## cyp-35c1, CYtochrome P450 family, Caenorhabditis elegans

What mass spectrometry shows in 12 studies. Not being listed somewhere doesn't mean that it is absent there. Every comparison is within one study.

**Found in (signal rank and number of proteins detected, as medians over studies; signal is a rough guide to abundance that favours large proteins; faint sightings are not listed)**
intestine — no. 780 of 2100 (1 study)
whole animal — no. 1700 of 6000 (1 study)
whole body — no. 1800 of 5100 (3 studies, 1400 to 2000)
young adult — no. 2100 of 5200 (2 studies, 1000 to 3200)
whole organism — no. 2100 of 3800 (3 studies, 1600 to 2300)

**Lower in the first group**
UV-B (60 mJ/cm2, 6 h) vs mock treatment, in whole L1 larvae of Caenorhabditis elegans (wild type N2): 2.8x (n=5)
UV-B (60 mJ/cm2, 6 h) vs mock treatment, in whole L1 larvae of Caenorhabditis elegans lin-52(n771) mutants: 4.6x (n=5)

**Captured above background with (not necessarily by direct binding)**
SUTU-7::TurboID pull-down in maco-1 mutant vs SEC-61.B TurboID control, in streptavidin pull-downs of biotinylated proteins from whole L4/young adult Caenorhabditis elegans MP3 strain: quantified only in SUTU-7 in maco-1 mutant (n=3)

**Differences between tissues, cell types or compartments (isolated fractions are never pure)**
gonad vs intestine, single-worm tissue, in Caenorhabditis elegans: 81x lower (n=6)
gonad vs intestine, tissue pooled from five worms, in Caenorhabditis elegans: 300x lower (n=4)
gonad vs intestine, in Caenorhabditis elegans: 260x lower (n=3)